p62 T352A knock-in versus wild-type p62 in Atg7-deficient mouse liver cytoplasm (1 to 411 of 822)

The p62 T352A mutation prevents p62 from binding KEAP1, so KEAP1 is not retained in p62 bodies. Both groups lack Atg7 in hepatocytes. The comparison therefore shows which autophagy-loss changes depend on KEAP1 sequestration and NRF2 activation.

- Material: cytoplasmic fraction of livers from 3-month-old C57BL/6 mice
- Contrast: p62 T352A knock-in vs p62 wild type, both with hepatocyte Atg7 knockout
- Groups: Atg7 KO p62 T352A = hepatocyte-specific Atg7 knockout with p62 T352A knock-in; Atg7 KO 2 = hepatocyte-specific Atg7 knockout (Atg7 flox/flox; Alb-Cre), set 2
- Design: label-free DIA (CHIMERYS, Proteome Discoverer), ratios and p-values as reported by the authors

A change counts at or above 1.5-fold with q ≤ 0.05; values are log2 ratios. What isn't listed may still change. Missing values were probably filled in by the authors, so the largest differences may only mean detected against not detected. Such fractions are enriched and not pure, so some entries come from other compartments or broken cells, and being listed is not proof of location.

Of 6604 proteins tested, 360 were higher and 462 lower in “Atg7 KO p62 T352A” than in “Atg7 KO 2”.

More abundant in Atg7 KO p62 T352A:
Cdo1: +6.5; Cul9: +6.3; Sult2a8: +6.3; Mup17: +6.2; Cyp2c54: +5.9; Mup2: +5.7; Slco1a1: +5.4; Notch1: +5.2; Mup3: +5.0; Oat: +4.4; Tmem256: +4.3; Adh4: +3.8; Cyp2c37: +3.6.
Cyp4a10: +3.6; Acot1: +3.5; Cyp2c50: +3.4; Slc22a27: +3.2; Ca14: +3.1; Tnfaip8l1: +3.1; Slc3a1: +3.0; Gjb2: +3.0; Ces3a: +3.0; Epb41l5: +2.7; Retsat: +2.7; Nectin3: +2.6; Aspa: +2.6.
Glul: +2.6; Ces3b: +2.5; Slc2a9: +2.5; Slc43a1: +2.5; Lig3: +2.5; Slc1a2: +2.4; Ca3: +2.4; Cyp3a11: +2.4; Slc16a2: +2.4; Ninj1: +2.4; Necab1: +2.4; Lhpp: +2.4; Slc30a10: +2.4.
Cyp2c39: +2.3; Cmah: +2.3; Cradd: +2.3; Slc38a4: +2.3; Paqr9: +2.3; Kalrn: +2.3; Cd163: +2.3; Slc25a25: +2.2; Inmt: +2.2; Tat: +2.2; Hyal1: +2.2; Cyp2e1: +2.2; Ctsf: +2.1.
Ppp1r3b: +2.1; Slc38a3: +2.1; Atp11c: +2.1; Hal: +2.1; Slc7a2: +2.1; Ptprf: +2.1; Nat8f1: +2.0; Lifr: +2.0; Cyp2c29: +2.0; C8g: +2.0; Bdh2: +2.0; Slc2a2: +2.0; Myo1b: +2.0.
Urad: +2.0; Enpp1: +2.0; Entpd8: +1.9; Slc25a21: +1.9; Pck1: +1.9; Slc10a1: +1.9; Nags: +1.9; Enpep: +1.8; Nat8f2: +1.8; Nars2: +1.8; Rgn: +1.8; Immp2l: +1.8; Alkbh7: +1.8.
Sdc4: +1.8; Ndufa3: +1.8; Slc22a1: +1.8; Slc6a12: +1.8; Cyp3a25: +1.8; Mta2: +1.7; Aqp9: +1.7; Ugt3a1: +1.7; Clcn2: +1.7; Sirt4: +1.7; Fgd4: +1.7; Slco2b1: +1.7; Cpd: +1.7.
Slc47a1: +1.7; Abcc6: +1.7; Ugt3a2: +1.6; Amy1: +1.6; Fabp1: +1.6; Mug1: +1.6; Itpr2: +1.6; Ass1: +1.6; Acox1: +1.6; Atg5: +1.6; Cyp8b1: +1.6; Stk16: +1.6; Acadsb: +1.6.
Slc29a1: +1.6; Efr3a: +1.6; Abcb11: +1.5; Ceacam1: +1.5; Cyp2j5: +1.5; Rdh5: +1.5; Ghr: +1.5; Lgals9: +1.5; Cd300lg: +1.5; Kmo: +1.5; Bckdhb: +1.5; Mlxipl: +1.5; Tmem30a: +1.5.
Tst: +1.5; Mtss1: +1.4; Abca8b: +1.4; Asb6: +1.4; Prodh: +1.4; Slco1b2: +1.4; Slc26a1: +1.4; Suox: +1.4; Pacsin3: +1.4; Pdcd2: +1.4; Rbpms2: +1.4; Sema4g: +1.4; Tmem126b: +1.4.
Ggact: +1.4; Nlrx1: +1.4; Hpd: +1.4; Dpp4: +1.4; Ugt2b17: +1.3; Mgll: +1.3; Mtfp1: +1.3; Ido2: +1.3; Ca5a: +1.3; Phyh: +1.3; Clec4g: +1.3; Mif4gd: +1.3; Ttyh2: +1.3.
St3gal3: +1.3; Sult1b1: +1.3; Tmem214: +1.3; Synj2bp: +1.3; Stab2: +1.3; Agmat: +1.3; Bckdha: +1.2; Rtn4ip1: +1.2; Sardh: +1.2; Smpd1: +1.2; Ech1: +1.2; Clec2d: +1.2; Afmid: +1.2.
Scarb1: +1.2; Trim14: +1.2; Cps1: +1.2; Cycs: +1.2; Ece1: +1.2; Msrb1: +1.2; Sfxn5: +1.2; Fgg: +1.2; Cbs: +1.2; Hykk: +1.2; Dgat2: +1.2; Cyp4b1: +1.2; Cpox: +1.2.
Slc10a5: +1.2; Trabd: +1.2; Atg16l1: +1.1; Prodh2: +1.1; Ugt2a3: +1.1; Eva1a: +1.1; Hmgcs2: +1.1; Cdh2: +1.1; Etnk2: +1.1; Fn3k: +1.1; Dbt: +1.1; Macrod1: +1.1; Cd302: +1.1.
Atpaf2: +1.1; Mocs2: +1.1; Acaa2: +1.1; Vwa8: +1.1; Dhrs1: +1.1; Gba2: +1.1; Abca6: +1.1; Hbs1l: +1.1; Asgr2: +1.1; Cyp4f14: +1.1; Rangap1: +1.1; Lin7a: +1.0; Nnt: +1.0.
Otc: +1.0; Gna13: +1.0; Steap4: +1.0; Dmgdh: +1.0; Steap3: +1.0; Aspdh: +1.0; Ppm1k: +1.0; Rap2a: +1.0; Septin10: +1.0; Cldn3: +1.0.

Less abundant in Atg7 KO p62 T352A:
Gpx2: -6.0; Gipc2: -5.5; Srxn1: -5.2; Sfn: -4.9; Lxn: -4.8; Them6: -4.7; Slc25a24: -4.5; Slc1a4: -4.4; Nqo1: -4.3; Slc39a4: -4.1; Fgd3: -4.0; Oas3: -3.9; Ugt1a7: -3.9; Wipf3: -3.8; Ly6d: -3.8; Unc119: -3.7; Abcc4: -3.7; Smc2: -3.5; Rrm2: -3.5; Naip2: -3.4; Mogat2: -3.3; Mfge8: -3.2; Tgfbr1: -3.2; Tes: -3.2; Gstm3: -3.2.
Plpp2: -3.2; Nradd: -3.1; Trim12a: -3.0; Cbr1: -3.0; Lysmd2: -3.0; Cdk1: -3.0; Ppm1h: -2.9; Ctps1: -2.9; Tcf25: -2.8; Akr1b7: -2.8; Rhpn2: -2.8; Entpd2: -2.8; Pls1: -2.8; Panx1: -2.8; Pgd: -2.7; Sqstm1: -2.7; Gpalpp1: -2.7; Spon2: -2.7; Smc4: -2.7; Pygb: -2.7; Epb41l1: -2.7; G6pdx: -2.7; Tspan8: -2.7; Mical1: -2.6; Ap1g2: -2.6.
Arl6ip5: -2.6; Dpysl3: -2.6; Heph: -2.6; Ino80b: -2.6; Styk1: -2.5; Blvrb: -2.5; Gstm4: -2.5; Bag2: -2.5; Rab3d: -2.5; Fam241b: -2.5; Stk10: -2.5; Cstb: -2.5; Nucb2: -2.4; Pcnp: -2.4; Myh14: -2.4; Dck: -2.4; Rtn4: -2.4; Tnc: -2.4; S100a11: -2.4; Lacc1: -2.4; Spp1: -2.4; Ptgr1: -2.4; Hk2: -2.3; Osbpl3: -2.3; Gsr: -2.3.
Htatip2: -2.3; Tmem263: -2.3; Tceal5: -2.3; Gas6: -2.3; Pdp1: -2.3; Rragd: -2.3; Dynlt1: -2.3; Ireb2: -2.3; Slc6a9: -2.3; Lpin3: -2.3; Serpinb6: -2.2; Cand2: -2.2; Epdr1: -2.2; Mcm4: -2.2; Usp20: -2.2; Anxa13: -2.2; Gstm1: -2.2; Mapt: -2.2; Abhd4: -2.2; Mcm5: -2.2; Abr: -2.1; Fbxo7: -2.1; Smcr8: -2.1; Ptrh1: -2.1; Lgals1: -2.1.
Gca: -2.0; Pdpr: -2.0; Gclc: -2.0; Cyp2a5: -2.0; Sptlc2: -2.0; Ubap1: -2.0; Aldh18a1: -2.0; Gsta1: -2.0; Txnrd1: -2.0; Uap1l1: -2.0; Serpina7: -2.0; Prune1: -2.0; Cbl: -1.9; Spp2: -1.9; Mvp: -1.9; Tep1: -1.9; Gltp: -1.9; Marcks: -1.9; Vill: -1.9; Mad2l1: -1.9; Ugdh: -1.9; Cdc42bpg: -1.9; Cers6: -1.9; Ctps2: -1.9; Psph: -1.9.
Pakap: -1.9; Gga3: -1.9; Gsta4: -1.9; Cda: -1.8; Gls: -1.8; Nup93: -1.8; Ca13: -1.8; Entpd5: -1.8; Gss: -1.8; C1qa: -1.8; Actr5: -1.8; Nemp1: -1.8; Qsox2: -1.7; Adgre1: -1.7; Ces1: -1.7; Elmo1: -1.7; Pkm: -1.7; Prkar2b: -1.7; Tpd52: -1.7; Adgre5: -1.7; Pak1: -1.7; Tmem62: -1.7; Vat1: -1.7; Tor1b: -1.7; Ubqln2: -1.7.
Ubl7: -1.7; Tex2: -1.7; Ikbkg: -1.6; Tmem41a: -1.6; Tbk1: -1.6; Tax1bp3: -1.6; Cep170: -1.6; Praf2: -1.6; Gstm2: -1.6; Pacs2: -1.6; Wdr73: -1.6; Map1lc3b: -1.6; Nbr1: -1.6; Sptlc1: -1.6; Vps53: -1.6; Spats2: -1.5; Map2: -1.5; Dcaf10: -1.5; Myo9b: -1.5; Tagln2: -1.5; Uxs1: -1.5; Arhgef5: -1.5; Arhgap27: -1.5; Wdr37: -1.5; Dync2i2: -1.5.
Ugp2: -1.5; Abcc1: -1.5; Src: -1.5; Aprt: -1.4; Anxa5: -1.4; Maoa: -1.4; Rnf135: -1.4; Plin3: -1.4; Pfn2: -1.4; Spg11: -1.4; Anxa2: -1.4; Cpb2: -1.4; Kctd21: -1.4; Coq10b: -1.4; Niban2: -1.4; Maged1: -1.4; Ttc4: -1.4; Ube2o: -1.4; Mapk3: -1.4; Thop1: -1.4; Ano10: -1.4; Esd: -1.4; Myo7a: -1.4; Jpt2: -1.4; Slc35d1: -1.4.
Nub1: -1.3; Rnf31: -1.3; Lpxn: -1.3; Phgdh: -1.3; Parp10: -1.3; Srrm2: -1.3.

Classic NRF2 targets such as Gpx2, Srxn1, Nqo1, Gstm3, Cbr1 and Ugt1a7 are much lower with the mutant, while proteins suppressed in Atg7-deficient liver rise again. These include major urinary proteins, Cdo1, Cyp2c enzymes and glutamine synthetase. Proliferation-linked Rrm2 and Smc2 are also lower.